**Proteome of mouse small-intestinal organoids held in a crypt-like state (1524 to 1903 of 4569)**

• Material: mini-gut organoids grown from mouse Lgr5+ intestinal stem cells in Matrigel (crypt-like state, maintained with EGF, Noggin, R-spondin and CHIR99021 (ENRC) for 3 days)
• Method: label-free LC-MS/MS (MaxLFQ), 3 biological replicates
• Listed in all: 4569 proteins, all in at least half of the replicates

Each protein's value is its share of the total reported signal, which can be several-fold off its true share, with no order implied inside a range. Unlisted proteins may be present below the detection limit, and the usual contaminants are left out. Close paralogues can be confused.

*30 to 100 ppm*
symbol	protein
Aaas	Aladin
Abcc3	ATP-binding cassette sub-family C member 3
Acad8	Isobutyryl-CoA dehydrogenase, mitochondrial
Acbd3	Golgi resident protein GCP60
Acp1	Low molecular weight phosphotyrosine protein phosphatase
Acsl4	Long-chain-fatty-acid--CoA ligase 4
Acss2	Acetyl-coenzyme A synthetase, cytoplasmic
Add3	Gamma-adducin
Adgrg7	Adhesion G-protein coupled receptor G7
Adnp	Activity-dependent neuroprotector homeobox protein
Adrm1	Proteasomal ubiquitin receptor ADRM1
Aga	N(4)-(beta-N-acetylglucosaminyl)-L-asparaginase
Ahctf1	Protein ELYS
Akap8	A-kinase anchor protein 8
Alad	Delta-aminolevulinic acid dehydratase
Ankfy1	Rabankyrin-5
Ap1m2	AP-1 complex subunit mu-2
Ap3d1	AP-3 complex subunit delta-1
Apmap	Adipocyte plasma membrane-associated protein
Aqr	RNA helicase aquarius
Arf5	ADP-ribosylation factor 5
Arf6	ADP-ribosylation factor 6
Arglu1	Arginine and glutamate-rich protein 1
Arhgap5	Rho GTPase-activating protein 5
Arid1a	AT-rich interactive domain-containing protein 1A
Atp6v1g1	V-type proton ATPase subunit G 1
Atp6v1h	V-type proton ATPase subunit H
B4galnt1	Beta-1,4 N-acetylgalactosaminyltransferase 1
Bag6	Large proline-rich protein BAG6
Baiap2l1	BAR/IMD domain-containing adapter protein 2-like 1
Bcat2	Branched-chain-amino-acid aminotransferase, mitochondrial
Bckdk	Branched-chain alpha-ketoacid dehydrogenase kinase
Blvra	Biliverdin reductase A
Blvrb	Flavin reductase (NADPH)
Bri3bp	BRI3-binding protein
Btf3l4	Transcription factor BTF3 homolog 4
Bysl	Bystin
Cab39	Calcium-binding protein 39
Casp1	Caspase-1
Casp3	Caspase-3
Celf1	CUGBP Elav-like family member 1
Chchd2	Coiled-coil-helix-coiled-coil-helix domain-containing protein 2
Cherp	Calcium homeostasis endoplasmic reticulum protein
Chp1	Calcineurin B homologous protein 1
Chtop	Chromatin target of PRMT1 protein
Clca3a1	Calcium-activated chloride channel regulator 3A-1
Clpp	ATP-dependent Clp protease proteolytic subunit, mitochondrial
Coa3	Cytochrome c oxidase assembly factor 3 homolog, mitochondrial
Cops2	COP9 signalosome complex subunit 2
Coq9	Ubiquinone biosynthesis protein COQ9, mitochondrial
Coro2a	Coronin-2A
Cpsf3	Cleavage and polyadenylation specificity factor subunit 3
Cpt1a	Carnitine O-palmitoyltransferase 1, liver isoform
Crnkl1	Crooked neck-like protein 1
Csrp2	Cysteine and glycine-rich protein 2
Cstb	Cystatin-B
Ctnnbl1	Beta-catenin-like protein 1
Ctsa	Lysosomal protective protein
Ctsc	Dipeptidyl peptidase 1
Ctsh	Pro-cathepsin H
Cul3	Cullin-3
Cxadr	Coxsackievirus and adenovirus receptor homolog
Cyp2b10	Cytochrome P450 2B10
Cyp2c55	Cytochrome P450 2C55
Cyp2j6	Cytochrome P450 2J6
Cyp2s1	Cytochrome P450 2S1
Cyp3a13	Cytochrome P450 3A13
Cystm1	Cysteine-rich and transmembrane domain-containing protein 1
Dcakd	Dephospho-CoA kinase domain-containing protein
Ddi2	Protein DDI1 homolog 2
Ddt	D-dopachrome decarboxylase
Ddx27	Probable ATP-dependent RNA helicase DDX27
Ddx47	Probable ATP-dependent RNA helicase DDX47
Defa5	Alpha-defensin 5
Dera	Deoxyribose-phosphate aldolase
Dhcr24	Delta(24)-sterol reductase
Dhodh	Dihydroorotate dehydrogenase (quinone), mitochondrial
Dhrs7	Dehydrogenase/reductase SDR family member 7
Dhrs7b	Dehydrogenase/reductase SDR family member 7B
Dnajc10	DnaJ homolog subfamily C member 10
Dnajc11	DnaJ homolog subfamily C member 11
Dnajc2	DnaJ homolog subfamily C member 2
Dnajc3	DnaJ homolog subfamily C member 3
Dpy30	Protein dpy-30 homolog
Dsc2	Desmocollin-2
Dync1li1	Cytoplasmic dynein 1 light intermediate chain 1
Dynlt1	Dynein light chain Tctex-type 1
Ebp	3-beta-hydroxysteroid-Delta(8),Delta(7)-isomerase
Eea1	Early endosome antigen 1
Efl1	Elongation factor-like GTPase 1
Eif2b1	Translation initiation factor eIF2B subunit alpha
Eif2b2	Translation initiation factor eIF2B subunit beta
Eif2b4	Translation initiation factor eIF2B subunit delta
Emc8	ER membrane protein complex subunit 8
Emd	Emerin
Emg1	Ribosomal RNA small subunit methyltransferase NEP1
Entpd5	Ectonucleoside triphosphate diphosphohydrolase 5
Epb41	Protein 4.1
Epb41l5	Band 4.1-like protein 5
Erg28	Ergosterol biosynthetic protein 28 homolog
Esyt1	Extended synaptotagmin-1
Faah	Fatty-acid amide hydrolase 1
Fabp5	Fatty acid-binding protein 5
Fhl2	Four and a half LIM domains protein 2
Fkbp2	Peptidyl-prolyl cis-trans isomerase FKBP2
Fkbp8	Peptidyl-prolyl cis-trans isomerase FKBP8
Fmr1	Fragile X messenger ribonucleoprotein 1
Ftl1	Ferritin light chain 1
Gadd45gip1	Large ribosomal subunit protein mL64
Gak	Cyclin-G-associated kinase
Galm	Galactose mutarotase
Galnt3	Polypeptide N-acetylgalactosaminyltransferase 3
Gar1	H/ACA ribonucleoprotein complex subunit 1
Gcdh	Glutaryl-CoA dehydrogenase, mitochondrial
Gclm	Glutamate--cysteine ligase regulatory subunit
Gdpd1	Lysophospholipase D GDPD1
Ggh	Gamma-glutamyl hydrolase
Gipc2	PDZ domain-containing protein GIPC2
Glul	Glutamine synthetase
Glyr1	Cytokine-like nuclear factor N-PAC
Gmppa	Mannose-1-phosphate guanylyltransferase regulatory subunit alpha
Golga2	Golgin subfamily A member 2
Gps1	COP9 signalosome complex subunit 1
Gstm2	Glutathione S-transferase Mu 2
Gtpbp1	GTP-binding protein 1
Gvin1	Interferon-induced very large GTPase 1
Hdac2	Histone deacetylase 2
Hdhd3	Haloacid dehalogenase-like hydrolase domain-containing protein 3
Hells	Lymphocyte-specific helicase
Herc4	Probable E3 ubiquitin-protein ligase HERC4
Hexb	Beta-hexosaminidase subunit beta
Hgs	Hepatocyte growth factor-regulated tyrosine kinase substrate
Hibadh	3-hydroxyisobutyrate dehydrogenase, mitochondrial
Hkdc1	Hexokinase HKDC1
Hmgcl	Hydroxymethylglutaryl-CoA lyase, mitochondrial
Hmgcs1	Hydroxymethylglutaryl-CoA synthase, cytoplasmic
Hspa14	Heat shock 70 kDa protein 14
Hspg2	Basement membrane-specific heparan sulfate proteoglycan core protein
Ifitm3	Interferon-induced transmembrane protein 3
Ilvbl	2-hydroxyacyl-CoA lyase 2
Ints7	Integrator complex subunit 7
Ipo4	Importin-4
Irf2bp2	Interferon regulatory factor 2-binding protein 2
Ist1	IST1 homolog
Itpa	Inosine triphosphate pyrophosphatase
Jpt2	Jupiter microtubule associated homolog 2
Kdm1a	Lysine-specific histone demethylase 1A
Kgd4	Alpha-ketoglutarate dehydrogenase component 4
Kif4	Chromosome-associated kinesin KIF4
Kpna4	Importin subunit alpha-3
Krr1	KRR1 small subunit processome component homolog
Lamtor1	Ragulator complex protein LAMTOR1
Larp4	La-related protein 4
Larp4b	La-related protein 4B
Lcp1	Plastin-2
Lin7c	Protein lin-7 homolog C
Llgl2	LLGL scribble cell polarity complex component 2
Lpp	Lipoma-preferred partner homolog
Lsm4	U6 snRNA-associated Sm-like protein LSm4
Lsm6	U6 snRNA-associated Sm-like protein LSm6
Lsr	Lipolysis-stimulated lipoprotein receptor
Lypla1	Acyl-protein thioesterase 1
Mal2	Protein MAL2
Man2b1	Lysosomal alpha-mannosidase
Mat2b	Methionine adenosyltransferase 2 subunit beta
Mavs	Mitochondrial antiviral-signaling protein
Mesd	LRP chaperone MESD
Mettl1	tRNA (guanine-N(7)-)-methyltransferase
Mgst1	Microsomal glutathione S-transferase 1
Mia2	Melanoma inhibitory activity protein 2
Micu2	Calcium uptake protein 2, mitochondrial
Mix23	Protein MIX23
Mpc2	Mitochondrial pyruvate carrier 2
Mrpl10	Large ribosomal subunit protein uL10m
Mrpl14	Large ribosomal subunit protein uL14m
Mrpl16	Large ribosomal subunit protein uL16m
Mrpl21	Large ribosomal subunit protein bL21m
Mrpl23	Large ribosomal subunit protein uL23m
Mrpl24	Large ribosomal subunit protein uL24m
Mrpl28	Large ribosomal subunit protein bL28m
Mrpl38	Large ribosomal subunit protein mL38
Mrpl4	Large ribosomal subunit protein uL4m
Mrpl40	Large ribosomal subunit protein mL40
Mrpl41	Large ribosomal subunit protein mL41
Mrpl43	Large ribosomal subunit protein mL43
Mrpl46	Large ribosomal subunit protein mL46
Mrpl47	Large ribosomal subunit protein uL29m
Mrpl49	Large ribosomal subunit protein mL49
Mrps15	Small ribosomal subunit protein uS15m
Mrps16	Small ribosomal subunit protein bS16m
Mrps17	Small ribosomal subunit protein uS17m
Mrps18b	Small ribosomal subunit protein mS40
Mrps2	Small ribosomal subunit protein uS2m
Mrps23	Small ribosomal subunit protein mS23
Mrps25	Small ribosomal subunit protein mS25
Mrps26	Small ribosomal subunit protein mS26
Mthfd2	Bifunctional methylenetetrahydrofolate dehydrogenase/cyclohydrolase, mitochondrial
Mtx1	Metaxin-1
Muc2	Mucin-2
Myadm	Myeloid-associated differentiation marker
Myo1e	Unconventional myosin-Ie
Myof	Myoferlin
Naa50	N-alpha-acetyltransferase 50
Naxd	ATP-dependent (S)-NAD(P)H-hydrate dehydratase
Ncaph	Condensin complex subunit 2
Ncbp1	Nuclear cap-binding protein subunit 1
Nceh1	Neutral cholesterol ester hydrolase 1
Nckap1	Nck-associated protein 1
Ncor1	Nuclear receptor corepressor 1
Ndc1	Nucleoporin NDC1
Ndufa3	NADH dehydrogenase [ubiquinone] 1 alpha subcomplex subunit 3
Ndufa7	NADH dehydrogenase [ubiquinone] 1 alpha subcomplex subunit 7
Ndufb11	NADH dehydrogenase [ubiquinone] 1 beta subcomplex subunit 11, mitochondrial
Ndufb3	NADH dehydrogenase [ubiquinone] 1 beta subcomplex subunit 3
Ndufb6	NADH dehydrogenase [ubiquinone] 1 beta subcomplex subunit 6
Ndufb8	NADH dehydrogenase [ubiquinone] 1 beta subcomplex subunit 8, mitochondrial
Ndufs4	NADH dehydrogenase [ubiquinone] iron-sulfur protein 4, mitochondrial
Ndufs6	NADH dehydrogenase [ubiquinone] iron-sulfur protein 6, mitochondrial
Nectin2	Nectin-2
Nfs1	Cysteine desulfurase
Nifk	MKI67 FHA domain-interacting nucleolar phosphoprotein
Nipsnap1	Protein NipSnap homolog 1
Nmral1	NmrA-like family domain-containing protein 1
Noc2l	Nucleolar complex protein 2 homolog
Nqo1	NAD(P)H dehydrogenase [quinone] 1
Nrdc	Nardilysin
Nudcd2	NudC domain-containing protein 2
Nudt5	ADP-sugar pyrophosphatase
Nup188	Nucleoporin NUP188
Nup35	Nucleoporin NUP35
Nup85	Nuclear pore complex protein Nup85
Ociad1	OCIA domain-containing protein 1
Ostc	Oligosaccharyltransferase complex subunit OSTC
Oxsr1	Serine/threonine-protein kinase OSR1
Pak1ip1	p21-activated protein kinase-interacting protein 1
Paox	Peroxisomal N(1)-acetyl-spermine/spermidine oxidase
Papss2	Bifunctional 3'-phosphoadenosine 5'-phosphosulfate synthase 2
Pawr	PRKC apoptosis WT1 regulator protein
Pbdc1	Protein PBDC1
Pbrm1	Protein polybromo-1
Pcbd1	Pterin-4-alpha-carbinolamine dehydratase
Pcnp	PEST proteolytic signal-containing nuclear protein
Pcyox1l	Prenylcysteine oxidase 1-like
Pcyt2	Ethanolamine-phosphate cytidylyltransferase
Pdia5	Protein disulfide-isomerase A5
Pex14	Peroxisomal membrane protein PEX14
Pfdn2	Prefoldin subunit 2
Pgm3	Phosphoacetylglucosamine mutase
Phf5a	PHD finger-like domain-containing protein 5A
Pigt	GPI-anchor transamidase component PIGT
Pitpna	Phosphatidylinositol transfer protein alpha isoform
Plpbp	Pyridoxal phosphate homeostasis protein
Polb	DNA polymerase beta
Pold1	DNA polymerase delta catalytic subunit
Poldip2	Polymerase delta-interacting protein 2
Polr2e	DNA-directed RNA polymerases I, II, and III subunit RPABC1
Polr2h	DNA-directed RNA polymerases I, II, and III subunit RPABC3
Ppil1	Peptidyl-prolyl cis-trans isomerase-like 1
Ppm1h	Protein phosphatase 1H
Ppp1r7	Protein phosphatase 1 regulatory subunit 7
Ppp4r3a	Serine/threonine-protein phosphatase 4 regulatory subunit 3A
Preb	Guanine nucleotide-exchange factor SEC12
Prom1	Prominin-1
Prpf3	U4/U6 small nuclear ribonucleoprotein Prp3
Prpf38b	Pre-mRNA-splicing factor 38B
Prps2	Ribose-phosphate pyrophosphokinase 2
Psmd9	26S proteasome non-ATPase regulatory subunit 9
Pspc1	Paraspeckle component 1
Ptgr3	Prostaglandin reductase-3
Pus1	Pseudouridylate synthase 1 homolog
Pus7	Pseudouridylate synthase 7 homolog
Pycr3	Pyrroline-5-carboxylate reductase 3
Qsox1	Sulfhydryl oxidase 1
Rab21	Ras-related protein Rab-21
Rab25	Ras-related protein Rab-25
Rab35	Ras-related protein Rab-35
Rabep1	Rab GTPase-binding effector protein 1
Rae1	mRNA export factor
Rala	Ras-related protein Ral-A
Rbm17	Splicing factor 45
Rdh10	Retinol dehydrogenase 10
Rfc3	Replication factor C subunit 3
Rfc4	Replication factor C subunit 4
Rhog	Rho-related GTP-binding protein RhoG
Rhpn2	Rhophilin-2
Rnf213	E3 ubiquitin-protein ligase RNF213
Rnmt	mRNA cap guanine-N(7) methyltransferase
Rnps1	RNA-binding protein with serine-rich domain 1
Rock2	Rho-associated protein kinase 2
Rpf2	Ribosome production factor 2 homolog
Rpl39	Large ribosomal subunit protein eL39
Rprd1b	Regulation of nuclear pre-mRNA domain-containing protein 1B
Rps6ka3	Ribosomal protein S6 kinase alpha-3
Rrp1b	Ribosomal RNA processing protein 1 homolog B
Rrp9	U3 small nucleolar RNA-interacting protein 2
Scpep1	Retinoid-inducible serine carboxypeptidase
Sec11a	Signal peptidase complex catalytic subunit SEC11A
Sec16a	Protein transport protein Sec16A
Sec23ip	SEC23-interacting protein
Sec62	Translocation protein SEC62
Sf3a2	Splicing factor 3A subunit 2
Sgta	Small glutamine-rich tetratricopeptide repeat-containing protein alpha
Sh3bgrl	Adapter Sh3bgrl
Slc16a3	Monocarboxylate transporter 4
Slc1a5	Neutral amino acid transporter B(0)
Slc25a12	Electrogenic aspartate/glutamate antiporter SLC25A12, mitochondrial
Slc25a15	Mitochondrial ornithine transporter 1
Slc25a20	Mitochondrial carnitine/acylcarnitine carrier protein
Slc4a7	Sodium bicarbonate cotransporter 3
Smarcc2	SWI/SNF complex subunit SMARCC2
Smarce1	SWI/SNF-related matrix-associated actin-dependent regulator of chromatin subfamily E member 1
Smchd1	Structural maintenance of chromosomes flexible hinge domain-containing protein 1
Snx6	Sorting nexin-6
Spcs3	Signal peptidase complex subunit 3
Spint2	Kunitz-type protease inhibitor 2
Src	Proto-oncogene tyrosine-protein kinase Src
Srpk1	SRSF protein kinase 1
Srpra	Signal recognition particle receptor subunit alpha
Srsf10	Serine/arginine-rich splicing factor 10
Stam	Signal transducing adapter molecule 1
Stard10	START domain-containing protein 10
Stk24	Serine/threonine-protein kinase 24
Stx7	Syntaxin-7
Stxbp2	Syntaxin-binding protein 2
Supt6h	Transcription elongation factor SPT6
Supv3l1	ATP-dependent RNA helicase SUPV3L1, mitochondrial
Taok3	Serine/threonine-protein kinase TAO3
Tars2	Threonine--tRNA ligase, mitochondrial
Tbcd	Tubulin-specific chaperone D
Tbl2	Transducin beta-like protein 2
Tfam	Transcription factor A, mitochondrial
Timm8a1	Mitochondrial import inner membrane translocase subunit Tim8 A
Tjp3	Tight junction protein ZO-3
Tmem214	Transmembrane protein 214
Tmem254	Transmembrane protein 254
Tmx1	Thioredoxin-related transmembrane protein 1
Tnks1bp1	182 kDa tankyrase-1-binding protein
Tnpo3	Transportin-3
Tomm34	Mitochondrial import receptor subunit TOM34
Tpd52l2	Tumor protein D54
Tpm1	Tropomyosin alpha-1 chain
Trim25	E3 ubiquitin/ISG15 ligase TRIM25
Trip12	E3 ubiquitin-protein ligase TRIP12
Trnt1	CCA tRNA nucleotidyltransferase 1, mitochondrial
Tspan14	Tetraspanin-14
Tsr1	Pre-rRNA-processing protein TSR1 homolog
Tst	Thiosulfate sulfurtransferase
Ttn	Titin
Txndc12	Thioredoxin domain-containing protein 12
Tyms	Thymidylate synthase
Uap1l1	UDP-N-acetylhexosamine pyrophosphorylase-like protein 1
Uba6	Ubiquitin-like modifier-activating enzyme 6
Ubap2	Ubiquitin-associated protein 2
Ube2d3/Ube2d2	Ubiquitin-conjugating enzyme E2 D3
Ube2i	SUMO-conjugating enzyme UBC9
Ube2k	Ubiquitin-conjugating enzyme E2 K
Ube2m	NEDD8-conjugating enzyme Ubc12
Ubxn1	UBX domain-containing protein 1
Ufl1	E3 UFM1-protein ligase 1
Ugt2a3	UDP-glucuronosyltransferase 2A3
Usp10	Ubiquitin carboxyl-terminal hydrolase 10
Utp15	U3 small nucleolar RNA-associated protein 15 homolog
Utp18	U3 small nucleolar RNA-associated protein 18 homolog
Vps29	Vacuolar protein sorting-associated protein 29
Wdr12	Ribosome biogenesis protein WDR12
Wdr3	WD repeat-containing protein 3
Wdr46	WD repeat-containing protein 46
Wdr75	WD repeat-containing protein 75
Wdr82	WD repeat-containing protein 82
Xab2	Pre-mRNA-splicing factor SYF1
Xpo5	Exportin-5
Xpo7	Exportin-7
Xrcc5	X-ray repair cross-complementing protein 5
Xrcc6	X-ray repair cross-complementing protein 6
Ythdf2	YTH domain-containing family protein 2
Zc3h11a	Zinc finger CCCH domain-containing protein 11A
Zc3h15	Zinc finger CCCH domain-containing protein 15
Zc3h18	Zinc finger CCCH domain-containing protein 18
Znf207	BUB3-interacting and GLEBS motif-containing protein ZNF207
Zyx	Zyxin